# ATP synthase F(1) complex subunit gamma, mitochondrial (Atp5f1c), Mus musculus (entries 1 to 277 of 554)

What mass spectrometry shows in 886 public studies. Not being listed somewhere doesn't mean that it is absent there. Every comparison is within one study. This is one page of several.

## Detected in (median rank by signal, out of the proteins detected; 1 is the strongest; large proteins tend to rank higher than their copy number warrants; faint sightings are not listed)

gastric epithelial cells [#39 of 4400 (1 study)]
intestinal epithelial cells [#51 of 7300 (1 study)]
muscle-tendon junction [#41 of 3400 (1 study)]
right ventricle [#63 of 4900 (3 studies, 48 to 130)]
kidney tubules [#71 of 6100 (2 studies, 70 to 72)]
left ventricle [#65 of 4700 (6 studies, 49 to 130)]
left atrium [#71 of 5300 (2 studies, 56 to 86)]
right atrium [#75 of 5500 (2 studies, 58 to 92)]
diaphragm [#84 of 6100 (1 study)]
cardiac outflow tract [#86 of 6200 (1 study)]
pancreatic islets [#82 of 5500 (5 studies, 58 to 660)]
heart [#64 of 3100 (34 studies, middle half 42 to 94)]
ventral tegmental area [#72 of 3200 (1 study)]
colon epithelial cells [#87 of 4700 (5 studies, 62 to 740)]
kidney [#94 of 4600 (25 studies, middle half 54 to 110)]
kidney glomerulus [#130 of 8800 (1 study)]
splenic red pulp macrophages [#120 of 6400 (1 study)]
small intestine epithelium [#94 of 4200 (2 studies, 90 to 99)]
primary neurons [#100 of 5000 (2 studies, 86 to 120)]
hepatoma cells [#140 of 8600 (1 study)]
large intestine [#130 of 7300 (1 study)]
cerebellum [#93 of 3600 (11 studies, middle half 75 to 140)]
Purkinje cells [#80 of 2600 (1 study)]
bone marrow inflammatory monocytes [#130 of 6700 (1 study)]
thoracic aorta [#150 of 7900 (1 study)]
skeletal muscle fibers [#63 of 1500 (3 studies, 36 to 92)]
colon epithelium (Mus musculus with Citrobacter rodentium) [#130 of 6300 (1 study)]
extensor digitorum longus muscle [#98 of 3400 (2 studies, 97 to 98)]
prefrontal cortex [#120 of 5100 (3 studies, 73 to 390)]
neural retina [#140 of 6200 (2 studies, 52 to 220)]
heart left ventricle [#82 of 2200 (7 studies, 48 to 150)]
Y1 cells [#100 of 3400 (1 study)]
tibialis anterior muscle [#77 of 1900 (4 studies, 58 to 120)]
stomach [#160 of 7700 (2 studies, 76 to 240)]
cardiomyocytes [#67 of 1300 (3 studies, 55 to 280)]
hepatocytes [#120 of 3900 (5 studies, 48 to 880)]
glomeruli [#180 of 9700 (1 study)]
frontal cortex [#120 of 4200 (3 studies, 75 to 200)]
soleus muscle [#100 of 2700 (9 studies, middle half 88 to 140)]
skeletal muscle [#120 of 3200 (15 studies, middle half 74 to 160)]
cultured hippocampal neurons [#140 of 4400 (1 study)]
cortical cultures [#130 of 4200 (1 study)]
striatum [#140 of 4700 (11 studies, middle half 85 to 260)]
hippocampal neurons [#180 of 7300 (2 studies, 160 to 200)]
corpus callosum [#150 of 5100 (2 studies, 140 to 170)]
small intestine [#160 of 5200 (3 studies, 140 to 240)]
spinal cord [#120 of 3300 (6 studies, 85 to 270)]
cerebral cortex [#140 of 4300 (15 studies, middle half 110 to 240)]
cortical cultures (Mus musculus with Human alphaherpesvirus 1) [#140 of 4100 (1 study)]
submandibular gland [#140 of 3900 (1 study)]
forebrain excitatory neurons [#150 of 4700 (1 study)]
gonadal adipose tissue [#180 of 6400 (1 study)]
cancer-associated fibroblasts [#170 of 5500 (1 study)]
proximal colon [#180 of 5900 (1 study)]
kidney (Mus musculus with Mouse kidney parvovirus) [#110 of 2100 (1 study)]
MIN6 cells [#180 of 5600 (2 studies, 110 to 250)]
brain [#160 of 4300 (41 studies, middle half 110 to 250)]
hematopoietic progenitor cells [#190 of 6600 (1 study)]
primary myoblasts [#170 of 5000 (2 studies, 160 to 180)]
Neuro-2a cells [#180 of 5200 (4 studies, 130 to 310)]
ovary [#210 of 6900 (2 studies, 200 to 210)]
hippocampus [#160 of 4100 (46 studies, middle half 110 to 250)]
muscle [#120 of 2200 (2 studies, 86 to 150)]
dorsal root ganglion [#230 of 7900 (3 studies, 180 to 250)]
glomerulus [#170 of 4200 (5 studies, 37 to 1200)]
gastrocnemius muscle [#130 of 2300 (8 studies, middle half 120 to 160)]
distal colon [#210 of 6000 (1 study)]
thymus [#250 of 7800 (3 studies, 170 to 350)]
reprogrammed hepatocytes [#170 of 3800 (1 study)]
motor cortex [#130 of 2100 (1 study)]
mixed forebrain culture [#160 of 3300 (1 study)]
sublingual gland [#180 of 3900 (1 study)]
hypothalamus [#180 of 3900 (9 studies, middle half 170 to 300)]
subcutaneous white adipose tissue [#230 of 6100 (3 studies, 190 to 460)]
brainstem [#170 of 3300 (1 study)]
tenocytes [#240 of 6200 (1 study)]
liver-recruited macrophages [#210 of 4600 (1 study)]
ear dermis [#140 of 2000 (1 study)]
liver [#210 of 4500 (89 studies, middle half 160 to 320)]
sperm [#210 of 4200 (3 studies, 140 to 300)]
brain endothelial cells [#180 of 3100 (7 studies, 130 to 360)]
GT1-7 cells [#200 of 3700 (1 study)]
neural stem cells [#200 of 3600 (4 studies, 160 to 1000)]
retina [#180 of 3000 (16 studies, middle half 140 to 340)]
cerebral microvessels [#160 of 2300 (1 study)]
rectus femoris muscle [#170 of 2700 (1 study)]
gonadal white adipocytes [#290 of 7600 (1 study)]
hippocampal graft (Homo sapiens with Mus musculus) [#300 of 7600 (1 study)]
back skin dermis [#150 of 1900 (1 study)]
C2C12 myotubes [#210 of 3600 (3 studies, 190 to 260)]
lung adenocarcinoma cells [#260 of 5500 (1 study)]
cortex [#180 of 2500 (5 studies, 100 to 210)]
cultured microglia [#300 of 7000 (1 study)]
pancreas [#300 of 7000 (3 studies, 290 to 300)]
medial prefrontal cortex [#180 of 2400 (1 study)]
bone marrow-derived dendritic cells (Mus musculus with Murine coronavirus) [#180 of 2600 (1 study)]
colon [#220 of 3400 (11 studies, middle half 180 to 340)]
liver sinusoidal endothelial cells [#300 of 6500 (1 study)]
small cell lung cancer cells [#280 of 5700 (1 study)]
primary hepatocytes [#260 of 4900 (2 studies, 110 to 410)]
suprachiasmatic nucleus [#140 of 1500 (1 study)]
epididymal white adipose tissue [#260 of 4600 (4 studies, 210 to 480)]
cortical thymic epithelial cells [#200 of 2900 (1 study)]
colon (Mus musculus with Citrobacter rodentium) [#260 of 4700 (1 study)]
dentate gyrus [#240 of 3800 (2 studies, 130 to 340)]
AML12 cells [#290 of 5600 (2 studies, 240 to 350)]
spinal cord macrophages [#360 of 8400 (1 study)]
peritoneal macrophages [#330 of 6800 (1 study)]
C2C12 cells [#310 of 6100 (2 studies, 280 to 340)]
cortico-hippocampal neurons [#250 of 3800 (1 study)]
medial forebrain bundle [#160 of 1500 (1 study)]
cortical neurons [#280 of 4900 (9 studies, middle half 140 to 340)]
J774A.1 cells [#230 of 3200 (2 studies, 210 to 250)]
nucleus accumbens [#170 of 1700 (4 studies, 47 to 260)]
cecum [#270 of 4200 (1 study)]
EpH4 cells [#180 of 1800 (1 study)]
microglia [#320 of 5600 (10 studies, middle half 240 to 370)]
MEF cells [#300 of 5100 (1 study)]
quadriceps muscle [#240 of 3100 (3 studies, 200 to 240)]
kidney cortex [#180 of 1700 (2 studies, 130 to 220)]
spleen B cells [#330 of 5900 (2 studies, 320 to 340)]
intestinal organoids [#290 of 4600 (3 studies, 190 to 400)]
marginal zone B cells [#300 of 4900 (1 study)]
flexor digitorum brevis muscle [#180 of 1700 (1 study)]
splenic marginal zone B cells [#300 of 4900 (1 study)]
spleen [#370 of 7000 (10 studies, middle half 310 to 430)]
Hoxb8-FL cells [#220 of 2600 (1 study)]
osteoclasts [#260 of 3400 (1 study)]
subcutaneous adipose tissue [#350 of 6200 (2 studies, 250 to 440)]
thalamus [#170 of 1500 (1 study)]
caudate putamen [#170 of 1500 (1 study)]
bone marrow pro/pre-B cells [#290 of 4200 (1 study)]
olfactory bulb [#330 of 5200 (2 studies, 57 to 600)]
mesangial cells [#270 of 3500 (1 study)]
circle of Willis [#290 of 4000 (1 study)]
glomerular endothelial cells [#290 of 4000 (1 study)]
muscle stem cells [#350 of 5900 (2 studies, 150 to 560)]
kidney medullary cells [#300 of 4200 (1 study)]
adipose tissue [#380 of 6500 (1 study)]
Hepa 1-6 cells [#420 of 7800 (1 study)]
ileum [#290 of 3600 (2 studies, 290 to 300)]
blood progenitor cells [#450 of 8300 (1 study)]
forepaw [#290 of 3500 (1 study)]
BMA3.1A7 cells [#370 of 5500 (1 study)]
RAW264.7 cells (Mus musculus with Streptococcus suis) [#270 of 2800 (1 study)]
intestinal smooth muscle [#160 of 960 (1 study)]
T cells [#360 of 5100 (4 studies, 160 to 960)]
paw skin [#420 of 6900 (2 studies, 380 to 460)]
γδT17 cells [#400 of 6100 (1 study)]
calvaria [#340 of 4600 (1 study)]
late 2-cell embryo [#370 of 5200 (2 studies, 350 to 390)]
sciatic nerve [#410 of 6400 (5 studies, 230 to 930)]
colon enterocytes [#200 of 1500 (1 study)]
spinal cord stem cell cultures [#360 of 4900 (1 study)]
heart endothelial cells [#150 of 820 (1 study)]
ventral mesencephalon [#200 of 1500 (1 study)]
RAW264.7 cells [#360 of 4900 (5 studies, 210 to 990)]
bone marrow-derived dendritic cells [#280 of 2900 (2 studies, 160 to 400)]
visceral adipose tissue [#420 of 6300 (2 studies, 330 to 510)]
inhibitory forebrain neurons [#330 of 3800 (1 study)]
prostate [#300 of 3100 (2 studies, 280 to 310)]
embryonic cerebral cortex [#420 of 6200 (2 studies, 280 to 550)]
alveolar macrophages [#340 of 4000 (1 study)]
hippocampal slice culture [#220 of 1800 (1 study)]
brown adipose tissue [#360 of 4500 (10 studies, middle half 350 to 370)]
CD4+ T cells [#420 of 5900 (6 studies, 330 to 480)]
nucleus pulposus [#360 of 4300 (1 study)]
astrocytes [#460 of 6800 (2 studies, 180 to 730)]
Th2 cells [#480 of 7200 (1 study)]
hematopoietic stem cells [#220 of 1500 (3 studies, 150 to 350)]
mIMCD-3 cells [#400 of 5100 (2 studies, 370 to 430)]
cecal submucosal edema [#260 of 2100 (1 study)]
pelvis [#440 of 6100 (1 study)]
mini-oocytes [#440 of 6000 (1 study)]
lung [#440 of 5700 (17 studies, middle half 340 to 700)]
spermatogonia [#450 of 5900 (2 studies, 380 to 510)]
colonic mucus [#230 of 1500 (1 study)]
Paneth cells [#390 of 4600 (1 study)]
neuroblastoma tumor [#530 of 8200 (2 studies, 390 to 670)]
hippocampal CA pyramidal cell layer [#360 of 3800 (1 study)]
reticulocytes [#260 of 2000 (1 study)]
granulosa cells [#330 of 3200 (1 study)]
naive CD8+ T cells [#400 of 4700 (2 studies, 390 to 410)]
blastocyst [#380 of 4200 (5 studies, 240 to 650)]
intestinal villus [#190 of 1000 (1 study)]
fetal liver HSPCs [#360 of 3800 (1 study)]
MII oocytes [#430 of 5200 (3 studies, 320 to 570)]
colon absorptive progenitor cells [#240 of 1600 (1 study)]
podocytes [#440 of 5500 (2 studies, 230 to 650)]
natural killer cells [#410 of 4600 (1 study)]
lymph node fibroblastic reticular cells [#310 of 2800 (1 study)]
LLC cells [#440 of 5500 (1 study)]
late 1-cell embryo [#440 of 5200 (2 studies, 380 to 500)]
bone marrow [#400 of 4400 (4 studies, 320 to 490)]
forearm bone [#480 of 6400 (1 study)]
pancreatic cancer organoids [#430 of 5100 (1 study)]
activated T cells [#290 of 2300 (1 study)]
superior mesenteric artery [#300 of 2400 (1 study)]
fibroblasts [#490 of 6400 (2 studies, 370 to 620)]
embryonic heart ventricle [#140 of 500 (1 study)]
pulmonary artery smooth muscle cells [#290 of 2200 (1 study)]
induced regulatory T cells [#380 of 3800 (1 study)]
MPC3 cells [#320 of 2500 (1 study)]
Hoxb8-derived macrophages [#450 of 5100 (2 studies, 390 to 510)]
leukemia stem cells [#490 of 6100 (2 studies, 260 to 730)]
Paneth cells (Mus musculus with Salmonella enterica) [#430 of 4600 (1 study)]
lymph node T cells [#540 of 7000 (1 study)]
pancreatic epithelial cells [#470 of 5400 (1 study)]
testis [#520 of 6600 (6 studies, 360 to 970)]
embryonic fibroblasts [#440 of 4700 (25 studies, middle half 330 to 530)]
jejunum [#440 of 4500 (4 studies, 160 to 570)]
preCFU-E bone marrow progenitors [#430 of 4400 (1 study)]
Hoxb8-derived neutrophils [#410 of 3900 (1 study)]
CD8+ T cells [#510 of 6100 (14 studies, middle half 370 to 610)]
skeletal muscle endothelial cells [#180 of 810 (1 study)]
calvarial osteoblasts [#460 of 4800 (1 study)]
germinal vesicle oocytes [#410 of 3800 (2 studies, 320 to 490)]
T-cell blasts [#430 of 4100 (1 study)]
alveolar type 2 cells [#410 of 3700 (1 study)]
MutuDC cells [#550 of 6400 (1 study)]
preMegE bone marrow progenitors [#450 of 4200 (1 study)]
lung tumor [#490 of 5000 (2 studies, 360 to 610)]
cortical GFP-negative cells [#430 of 3900 (2 studies, 410 to 450)]
aorta [#420 of 3600 (5 studies, 220 to 1300)]
NIH-3T3 cells [#450 of 4100 (8 studies, middle half 310 to 590)]
spinal cord neural stem cells [#510 of 5400 (1 study)]
dentate gyrus granule cell layer [#430 of 3700 (1 study)]
intestine [#610 of 7600 (3 studies, 270 to 2900)]
back skin [#420 of 3600 (1 study)]
B16 cells [#530 of 5600 (1 study)]
forebrain [#490 of 4700 (2 studies, 410 to 570)]
TtT/GF cells [#320 of 2000 (1 study)]
BV-2 cells [#560 of 6000 (5 studies, 250 to 2000)]
pancreatic cancer cells [#610 of 7100 (1 study)]
CT26 cells [#330 of 2100 (1 study)]
colon tuft cells [#210 of 830 (1 study)]
head [#560 of 5800 (1 study)]
B cells [#510 of 4700 (2 studies, 430 to 580)]
bEnd.3 cells [#540 of 5300 (2 studies, 390 to 680)]
colon crypt stem cells [#300 of 1600 (1 study)]
embryo [#550 of 5400 (2 studies, 480 to 610)]
iKras PDAC cells [#540 of 5100 (1 study)]
embryonic stem cells [#530 of 5000 (25 studies, middle half 360 to 730)]
Ba/F3 cells [#540 of 4900 (3 studies, 480 to 750)]
neural progenitor cells [#380 of 2400 (3 studies, 340 to 1100)]
activated splenocytes [#560 of 5000 (1 study)]
colon secretory progenitor cells [#270 of 1100 (1 study)]
abscess interface (Mus musculus with Staphylococcus aureus) [#380 of 2200 (1 study)]
Hoxb8 progenitor cells [#560 of 4800 (1 study)]
gastruloids [#580 of 5000 (1 study)]
aortic root [#400 of 2400 (1 study)]
oocytes and preimplantation embryos [#420 of 2600 (1 study)]
J774A.1 cells (Mus musculus with Mycobacterium smegmatis) [#160 of 390 (1 study)]
lung fibroblasts [#700 of 7100 (1 study)]
CGR8 cells [#640 of 6000 (1 study)]
preosteoclasts [#620 of 5600 (1 study)]
cortical neurons (Mus musculus with West Nile virus) [#590 of 4800 (1 study)]
skin [#440 of 2700 (3 studies, 320 to 650)]
round spermatids [#670 of 6100 (2 studies, 650 to 690)]
retinal progenitor cells [#590 of 4700 (1 study)]
immortalized bone marrow-derived macrophages [#570 of 4400 (5 studies, 230 to 820)]
3T3-L1 adipocytes [#470 of 3000 (1 study)]
dorsal root ganglion macrophages [#370 of 1900 (1 study)]
feces (microbial community with Mus musculus) [#150 of 310 (1 study)]
cone photoreceptors [#290 of 1100 (1 study)]
spermatocytes [#730 of 7000 (1 study)]
bone marrow-derived macrophages (Mus musculus with Mycobacterium avium) [#410 of 2100 (1 study)]
CLU177 cells [#570 of 4100 (1 study)]
AML cells [#680 of 5600 (1 study)]
cytotoxic T cells [#740 of 6600 (5 studies, 510 to 940)]
8-cell embryo [#400 of 1900 (4 studies, 260 to 480)]
embryo head [#790 of 7400 (1 study)]
LM3 cells [#710 of 5800 (1 study)]
B16-F10 cells [#810 of 7400 (1 study)]
lineage-negative bone marrow cells [#600 of 4000 (1 study)]
splenic CD4+ T cells [#390 of 1700 (1 study)]
morula [#470 of 2400 (4 studies, 300 to 660)]